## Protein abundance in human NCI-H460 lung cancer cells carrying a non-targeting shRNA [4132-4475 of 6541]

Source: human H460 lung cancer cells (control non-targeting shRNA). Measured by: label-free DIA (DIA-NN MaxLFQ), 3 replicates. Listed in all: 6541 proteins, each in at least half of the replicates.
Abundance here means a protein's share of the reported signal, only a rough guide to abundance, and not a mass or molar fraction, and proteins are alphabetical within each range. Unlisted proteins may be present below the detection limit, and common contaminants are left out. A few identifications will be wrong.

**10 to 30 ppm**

| Symbol | Protein |
| --- | --- |
| ABCC4 | ATP-binding cassette sub-family C member 4 |
| ABHD11 | sn-1-specific diacylglycerol lipase ABHD11 |
| ABT1 | Activator of basal transcription 1 |
| ACAD10 | Acyl-CoA dehydrogenase family member 10 |
| ACAP2 | Arf-GAP with coiled-coil, ANK repeat and PH domain-containing protein 2 |
| AFG2B | ATPase family gene 2 protein homolog B |
| AGTRAP | Type-1 angiotensin II receptor-associated protein |
| AIRIM | AFG2-interacting ribosome maturation factor |
| AKT2 | RAC-beta serine/threonine-protein kinase |
| ALG10B | Dol-P-Glc:Glc(2)Man(9)GlcNAc(2)-PP-Dol alpha-1,2-glucosyltransferase |
| ALG13 | UDP-N-acetylglucosamine transferase subunit ALG13 |
| ALG9 | Alpha-1,2-mannosyltransferase ALG9 |
| AMZ2 | Archaemetzincin-2 |
| ANAPC10 | Anaphase-promoting complex subunit 10 |
| ANKLE2 | Ankyrin repeat and LEM domain-containing protein 2 |
| ANKRD13A | Ankyrin repeat domain-containing protein 13A |
| ANKRD52 | Serine/threonine-protein phosphatase 6 regulatory ankyrin repeat subunit C |
| APTX | Aprataxin |
| ARHGDIB | Rho GDP-dissociation inhibitor 2 |
| ARIH2 | E3 ubiquitin-protein ligase ARIH2 |
| ARL6IP6 | ADP-ribosylation factor-like protein 6-interacting protein 6 |
| ATE1 | Arginyl-tRNA--protein transferase 1 |
| ATF7IP | Activating transcription factor 7-interacting protein 1 |
| ATG13 | Autophagy-related protein 13 |
| ATG2A | Autophagy-related protein 2 homolog A |
| ATP2B4 | Plasma membrane calcium-transporting ATPase 4 |
| ATP5IF1 | ATPase inhibitor, mitochondrial |
| B4GALT1 | Beta-1,4-galactosyltransferase 1 |
| B4GALT3 | Beta-1,4-galactosyltransferase 3 |
| BACH1 | Transcription regulator protein BACH1 |
| BAG1 | BAG family molecular chaperone regulator 1 |
| BAG3 | BAG family molecular chaperone regulator 3 |
| BAK1 | Bcl-2 homologous antagonist/killer |
| BAZ1A | Bromodomain adjacent to zinc finger domain protein 1A |
| BCAP29 | B-cell receptor-associated protein 29 |
| BCAR1 | Breast cancer anti-estrogen resistance protein 1 |
| BCKDK | Branched-chain alpha-ketoacid dehydrogenase kinase |
| BICD2 | Protein bicaudal D homolog 2 |
| BOLA3 | BolA-like protein 3 |
| C19orf47 | Uncharacterized protein C19orf47 |
| C19orf53 | Leydig cell tumor 10 kDa protein homolog |
| C2orf88 | Small membrane A-kinase anchor protein |
| C5orf24 | UPF0461 protein C5orf24 |
| CAMK2G | Calcium/calmodulin-dependent protein kinase type II subunit gamma |
| CAMLG | Guided entry of tail-anchored proteins factor CAMLG |
| CASP10 | Caspase-10 |
| CASP2 | Caspase-2 |
| CBFA2T3 | Protein CBFA2T3 |
| CBX8 | Chromobox protein homolog 8 |
| CCDC127 | Coiled-coil domain-containing protein 127 |
| CCDC174 | Coiled-coil domain-containing protein 174 |
| CCDC88A | Girdin |
| CCDC97 | Coiled-coil domain-containing protein 97 |
| CCND3 | G1/S-specific cyclin-D3 |
| CDCA8 | Borealin |
| CDK5RAP1 | Mitochondrial tRNA methylthiotransferase CDK5RAP1 |
| CENPF | Centromere protein F |
| CEP43 | Centrosomal protein 43 |
| CEP97 | Centrosomal protein of 97 kDa |
| CERS6 | Ceramide synthase 6 |
| CETN3 | Centrin-3 |
| CFL2 | Cofilin-2 |
| CHD2 | Chromodomain-helicase-DNA-binding protein 2 |
| CIAO3 | Cytosolic iron-sulfur assembly component 3 |
| CKAP2 | Cytoskeleton-associated protein 2 |
| CNOT8 | CCR4-NOT transcription complex subunit 8 |
| COG6 | Conserved oligomeric Golgi complex subunit 6 |
| COL18A1 | Collagen alpha-1(XVIII) chain |
| COMMD10 | COMM domain-containing protein 10 |
| COMMD5 | COMM domain-containing protein 5 |
| COQ7 | NADPH-dependent 3-demethoxyubiquinone 3-hydroxylase, mitochondrial |
| CPEB4 | Cytoplasmic polyadenylation element-binding protein 4 |
| CPNE2 | Copine-2 |
| CPQ | Carboxypeptidase Q |
| CRNKL1 | Crooked neck-like protein 1 |
| CSNK1G3 | Casein kinase I isoform gamma-3 |
| CTBS | Di-N-acetylchitobiase |
| CTSH | Pro-cathepsin H |
| CUL7 | Cullin-7 |
| D2HGDH | D-2-hydroxyglutarate dehydrogenase, mitochondrial |
| DCAF6 | DDB1- and CUL4-associated factor 6 |
| DERA | Deoxyribose-phosphate aldolase |
| DGKA | Diacylglycerol kinase alpha |
| DHRS13 | Dehydrogenase/reductase SDR family member 13 |
| DHTKD1 | 2-oxoadipate dehydrogenase complex component E1 |
| DLG1 | Disks large homolog 1 |
| DNAJC10 | DnaJ homolog subfamily C member 10 |
| DOHH | Deoxyhypusine hydroxylase |
| DONSON | Protein downstream neighbor of Son |
| DPYSL2 | Dihydropyrimidinase-related protein 2 |
| DTL | Denticleless protein homolog |
| DUS1L | tRNA-dihydrouridine(16/17) synthase [NAD(P)(+)]-like |
| DYSF | Dysferlin |
| EAPP | E2F-associated phosphoprotein |
| EDARADD | Ectodysplasin-A receptor-associated adapter protein |
| EEF1A2 | Elongation factor 1-alpha 2 |
| EFHD1 | EF-hand domain-containing protein D1 |
| EHHADH | Peroxisomal bifunctional enzyme |
| EIF2AK1 | Eukaryotic translation initiation factor 2-alpha kinase 1 |
| EIF2AK4 | eIF-2-alpha kinase GCN2 |
| EIF5A2 | Eukaryotic translation initiation factor 5A-2 |
| ELOA | Elongin-A |
| ENAH | Protein enabled homolog |
| EP400 | E1A-binding protein p400 |
| EPB41L5 | Band 4.1-like protein 5 |
| EPCAM | Epithelial cell adhesion molecule |
| EPN1 | Epsin-1 |
| ERCC4 | DNA repair endonuclease XPF |
| ERLEC1 | Endoplasmic reticulum lectin 1 |
| FAM83H | Protein FAM83H |
| FBXO3 | F-box only protein 3 |
| FBXO7 | F-box only protein 7 |
| FER | Tyrosine-protein kinase Fer |
| FKBPL | FK506-binding protein-like |
| FYTTD1 | UAP56-interacting factor |
| GFM2 | Ribosome-releasing factor 2, mitochondrial |
| GGNBP2 | Gametogenetin-binding protein 2 |
| GK | Glycerol kinase |
| GNL3L | Guanine nucleotide-binding protein-like 3-like protein |
| GOLPH3L | Golgi phosphoprotein 3-like |
| GPATCH8 | G patch domain-containing protein 8 |
| GPR107 | Protein GPR107 |
| GRK6 | G protein-coupled receptor kinase 6 |
| GSK3B | Glycogen synthase kinase-3 beta |
| GSTCD | Glutathione S-transferase C-terminal domain-containing protein |
| GTF2E1 | General transcription factor IIE subunit 1 |
| GTF2E2 | Transcription initiation factor IIE subunit beta |
| HAUS1 | HAUS augmin-like complex subunit 1 |
| HDDC3 | Guanosine-3',5'-bis(diphosphate) 3'-pyrophosphohydrolase MESH1 |
| HEBP1 | Heme-binding protein 1 |
| HERC2 | E3 ubiquitin-protein ligase HERC2 |
| HIRIP3 | HIRA-interacting protein 3 |
| HMG20B | SWI/SNF-related matrix-associated actin-dependent regulator of chromatin subfamily E member 1-related |
| HSPA13 | Heat shock 70 kDa protein 13 |
| ILRUN | Protein ILRUN |
| INTS2 | Integrator complex subunit 2 |
| INTS4 | Integrator complex subunit 4 |
| IQGAP3 | Ras GTPase-activating-like protein IQGAP3 |
| IQSEC1 | IQ motif and SEC7 domain-containing protein 1 |
| ISCA2 | Iron-sulfur cluster assembly 2 homolog, mitochondrial |
| ITPK1 | Inositol-tetrakisphosphate 1-kinase |
| ITPRID2 | Protein ITPRID2 |
| ITSN2 | Intersectin-2 |
| KAT6A | Histone acetyltransferase KAT6A |
| KAT7 | Histone acetyltransferase KAT7 |
| KDM2B | Lysine-specific demethylase 2B |
| KDM5C | Lysine-specific demethylase 5C |
| KIAA0319L | Dyslexia-associated protein KIAA0319-like protein |
| KIF23 | Kinesin-like protein KIF23 |
| KLF3 | Krueppel-like factor 3 |
| KMT5C | Histone-lysine N-methyltransferase KMT5C |
| KRAS | GTPase KRas |
| LANCL3 | LanC-like protein 3 |
| LATS1 | Serine/threonine-protein kinase LATS1 |
| LDAH | Lipid droplet-associated hydrolase |
| LMBR1 | Limb region 1 protein homolog |
| LMO2 | Rhombotin-2 |
| LRRC42 | Leucine-rich repeat-containing protein 42 |
| MACC1 | Metastasis-associated in colon cancer protein 1 |
| MADD | MAP kinase-activating death domain protein |
| MAN1B1 | Endoplasmic reticulum mannosyl-oligosaccharide 1,2-alpha-mannosidase |
| MBD2 | Methyl-CpG-binding domain protein 2 |
| MCUR1 | Mitochondrial calcium uniporter regulator 1 |
| MEAK7 | MTOR-associated protein MEAK7 |
| MED23 | Mediator of RNA polymerase II transcription subunit 23 |
| MED28 | Mediator of RNA polymerase II transcription subunit 28 |
| MFSD10 | Major facilitator superfamily domain-containing protein 10 |
| MICAL2 | [F-actin]-monooxygenase MICAL2 |
| MICAL3 | [F-actin]-monooxygenase MICAL3 |
| MIS12 | Protein MIS12 homolog |
| MLXIP | MLX-interacting protein |
| MMTAG2 | Multiple myeloma tumor-associated protein 2 |
| MOB3B | MOB kinase activator 3B |
| MOCS2 | Molybdopterin synthase sulfur carrier subunit |
| MPHOSPH8 | M-phase phosphoprotein 8 |
| MRM3 | rRNA methyltransferase 3, mitochondrial |
| MRS2 | Magnesium transporter MRS2 homolog, mitochondrial |
| MTMR1 | Phosphatidylinositol-3-phosphate phosphatase MTMR1 |
| MYO19 | Unconventional myosin-XIX |
| NAA30 | N-alpha-acetyltransferase 30 |
| NAA35 | N-alpha-acetyltransferase 35, NatC auxiliary subunit |
| NAT1 | Arylamine N-acetyltransferase 1 |
| NCAPG2 | Condensin-2 complex subunit G2 |
| NCAPH2 | Condensin-2 complex subunit H2 |
| NDUFAF1 | Complex I intermediate-associated protein 30, mitochondrial |
| NEDD1 | Protein NEDD1 |
| NEU1 | Sialidase-1 |
| NFATC1 | Nuclear factor of activated T-cells, cytoplasmic 1 |
| NME7 | Nucleoside diphosphate kinase homolog 7 |
| NOA1 | Nitric oxide-associated protein 1 |
| NOM1 | Nucleolar MIF4G domain-containing protein 1 |
| NOP9 | Nucleolar protein 9 |
| NPTN | Neuroplastin |
| NTHL1 | Endonuclease III-like protein 1 |
| OFD1 | Centriole and centriolar satellite protein OFD1 |
| OPTN | Optineurin |
| ORC1 | Origin recognition complex subunit 1 |
| PAK4 | Serine/threonine-protein kinase PAK 4 |
| PANK4 | 4'-phosphopantetheine phosphatase |
| PARP12 | Protein mono-ADP-ribosyltransferase PARP12 |
| PARVB | Beta-parvin |
| PCNT | Pericentrin |
| PDE4DIP | Myomegalin |
| PDK1 | [Pyruvate dehydrogenase (acetyl-transferring)] kinase isozyme 1, mitochondrial |
| PEX11B | Peroxisomal membrane protein 11B |
| PEX16 | Peroxisomal membrane protein PEX16 |
| PEX6 | Peroxisomal ATPase PEX6 |
| PHF14 | PHD finger protein 14 |
| PHF19 | PHD finger protein 19 |
| PHKA1 | Phosphorylase b kinase regulatory subunit alpha, skeletal muscle isoform |
| PHKA2 | Phosphorylase b kinase regulatory subunit alpha, liver isoform |
| PI4K2A | Phosphatidylinositol 4-kinase type 2-alpha |
| PIK3CB | Phosphatidylinositol 4,5-bisphosphate 3-kinase catalytic subunit beta isoform |
| PIK3CD | Phosphatidylinositol 4,5-bisphosphate 3-kinase catalytic subunit delta isoform |
| PINX1 | PIN2/TERF1-interacting telomerase inhibitor 1 |
| PLCG2 | 1-phosphatidylinositol 4,5-bisphosphate phosphodiesterase gamma-2 |
| PLEKHA5 | Pleckstrin homology domain-containing family A member 5 |
| PLXNA1 | Plexin-A1 |
| PLXNB2 | Plexin-B2 |
| PNPLA6 | Patatin-like phospholipase domain-containing protein 6 |
| POF1B | Protein POF1B |
| POLG | DNA polymerase subunit gamma-1 |
| POLR3D | DNA-directed RNA polymerase III subunit RPC4 |
| POLR3K | DNA-directed RNA polymerase III subunit RPC10 |
| PPP1R18 | Phostensin |
| PPP1R2 | Protein phosphatase inhibitor 2 |
| PREPL | Prolyl endopeptidase-like |
| PRKAR1B | cAMP-dependent protein kinase type I-beta regulatory subunit |
| PRKCI | Protein kinase C iota type |
| PSRC1 | Proline/serine-rich coiled-coil protein 1 |
| PTDSS1 | Phosphatidylserine synthase 1 |
| PTK7 | Inactive tyrosine-protein kinase 7 |
| PTMS | Parathymosin |
| PTPMT1 | Phosphatidylglycerophosphatase and protein-tyrosine phosphatase 1 |
| RAB22A | Ras-related protein Rab-22A |
| RAB4B | Ras-related protein Rab-4B |
| RABGAP1 | Rab GTPase-activating protein 1 |
| RACGAP1 | Rac GTPase-activating protein 1 |
| RAF1 | RAF proto-oncogene serine/threonine-protein kinase |
| RB1CC1 | RB1-inducible coiled-coil protein 1 |
| RBFA | Putative ribosome-binding factor A, mitochondrial |
| RBP5 | Retinol-binding protein 5 |
| RCAN1 | Calcipressin-1 |
| RCN2 | Reticulocalbin-2 |
| RECQL5 | ATP-dependent DNA helicase Q5 |
| REEP4 | Receptor expression-enhancing protein 4 |
| RENBP | N-acylglucosamine 2-epimerase |
| RMND1 | Required for meiotic nuclear division protein 1 homolog |
| RNF220 | E3 ubiquitin-protein ligase RNF220 |
| RNF41 | E3 ubiquitin-protein ligase NRDP1 |
| ROR2 | Tyrosine-protein kinase transmembrane receptor ROR2 |
| RPP38 | Ribonuclease P protein subunit p38 |
| RPRD2 | Regulation of nuclear pre-mRNA domain-containing protein 2 |
| RPUSD4 | Pseudouridylate synthase RPUSD4, mitochondrial |
| RREB1 | Ras-responsive element-binding protein 1 |
| SAAL1 | Protein SAAL1 |
| SAGE1 | Sarcoma antigen 1 |
| SCAMP1 | Secretory carrier-associated membrane protein 1 |
| SDF4 | 45 kDa calcium-binding protein |
| SDHAF4 | Succinate dehydrogenase assembly factor 4, mitochondrial |
| SELENOO | Protein adenylyltransferase SelO, mitochondrial |
| SELENOT | Thioredoxin reductase-like selenoprotein T |
| SFXN4 | Sideroflexin-4 |
| SGPL1 | Sphingosine-1-phosphate lyase 1 |
| SH3GL3 | Endophilin-A3 |
| SIPA1 | Signal-induced proliferation-associated protein 1 |
| SLC25A15 | Mitochondrial ornithine transporter 1 |
| SLC25A42 | Mitochondrial coenzyme A transporter SLC25A42 |
| SLC30A9 | Proton-coupled zinc antiporter SLC30A9, mitochondrial |
| SLC31A1 | High affinity copper uptake protein 1 |
| SLC4A7 | Sodium bicarbonate cotransporter 3 |
| SLC67A1 | Solute carrier family 67 member A1 |
| SLU7 | Pre-mRNA-splicing factor SLU7 |
| SMG8 | Nonsense-mediated mRNA decay factor SMG8 |
| SMIM7 | Small integral membrane protein 7 |
| SMYD3 | Histone-lysine N-methyltransferase SMYD3 |
| SNX11 | Sorting nexin-11 |
| SNX4 | Sorting nexin-4 |
| SRCAP | Helicase SRCAP |
| SRGAP2 | SLIT-ROBO Rho GTPase-activating protein 2 |
| SRPK2 | SRSF protein kinase 2 |
| STX16 | Syntaxin-16 |
| SZRD1 | SUZ RNA-binding domain-containing |
| TAB3 | TGF-beta-activated kinase 1 and MAP3K7-binding protein 3 |
| TADA3 | Transcriptional adapter 3 |
| TAF2 | Transcription initiation factor TFIID subunit 2 |
| TAL1 | T-cell acute lymphocytic leukemia protein 1 |
| TANGO6 | Transport and Golgi organization protein 6 homolog |
| TAPT1 | Transmembrane anterior posterior transformation protein 1 homolog |
| TASOR2 | Protein TASOR 2 |
| TCF4 | Transcription factor 4 |
| TDRKH | Tudor and KH domain-containing protein |
| TENT2 | Poly(A) RNA polymerase GLD2 |
| TMEM223 | Transmembrane protein 223 |
| TMEM259 | Membralin |
| TMEM41A | Transmembrane protein 41A |
| TMEM50B | Transmembrane protein 50B |
| TMX4 | Thioredoxin-related transmembrane protein 4 |
| TOLLIP | Toll-interacting protein |
| TPD52L1 | Tumor protein D53 |
| TRAFD1 | TRAF-type zinc finger domain-containing protein 1 |
| TRAPPC1 | Trafficking protein particle complex subunit 1 |
| TRMU | Mitochondrial tRNA-specific 2-thiouridylase 1 |
| TRNAU1AP | tRNA selenocysteine 1-associated protein 1 |
| TSC22D2 | TSC22 domain family protein 2 |
| TSEN34 | tRNA-splicing endonuclease subunit Sen34 |
| TTC19 | Tetratricopeptide repeat protein 19, mitochondrial |
| TTC38 | Tetratricopeptide repeat protein 38 |
| TTC7B | Tetratricopeptide repeat protein 7B |
| TTC9C | Tetratricopeptide repeat protein 9C |
| TUBGCP3 | Gamma-tubulin complex component 3 |
| TUBGCP4 | Gamma-tubulin complex component 4 |
| TUSC3 | Dolichyl-diphosphooligosaccharide--protein glycosyltransferase subunit TUSC3 |
| UBE2J1 | Ubiquitin-conjugating enzyme E2 J1 |
| UBE3C | Ubiquitin-protein ligase E3C |
| UBR1 | E3 ubiquitin-protein ligase UBR1 |
| UBR3 | E3 ubiquitin-protein ligase UBR3 |
| UCKL1 | Uridine-cytidine kinase-like 1 |
| USP19 | Ubiquitin carboxyl-terminal hydrolase 19 |
| USP25 | Ubiquitin carboxyl-terminal hydrolase 25 |
| USP32 | Ubiquitin carboxyl-terminal hydrolase 32 |
| USP34 | Ubiquitin carboxyl-terminal hydrolase 34 |
| UVRAG | UV radiation resistance-associated gene protein |
| VHL | von Hippel-Lindau disease tumor suppressor |
| VIL1 | Villin-1 |
| VIPAS39 | Spermatogenesis-defective protein 39 homolog |
| VPS13C | Intermembrane lipid transfer protein VPS13C |
| VPS18 | Vacuolar protein sorting-associated protein 18 homolog |
| VPS4B | Vacuolar protein sorting-associated protein 4B |
| VTI1A | Vesicle transport through interaction with t-SNAREs homolog 1A |
| VWA8 | von Willebrand factor A domain-containing protein 8 |
| WDCP | WD repeat and coiled-coil-containing protein |
| WDR41 | WD repeat-containing protein 41 |
| WEE1 | Wee1-like protein kinase |
| WRAP73 | WD repeat-containing protein WRAP73 |
| XPNPEP3 | Xaa-Pro aminopeptidase 3 |
| ZC3H8 | Zinc finger CCCH domain-containing protein 8 |
| ZER1 | Protein zer-1 homolog |
| ZNF451 | E3 SUMO-protein ligase ZNF451 |
| ZNF672 | Zinc finger protein 672 |
| ZNF687 | Zinc finger protein 687 |
| ZNG1C/ZNG1E/ZNG1B/… | Zinc-regulated GTPase metalloprotein activator 1C |
| ZNHIT6 | Box C/D snoRNA protein 1 |
| ZNRF2 | E3 ubiquitin-protein ligase ZNRF2 |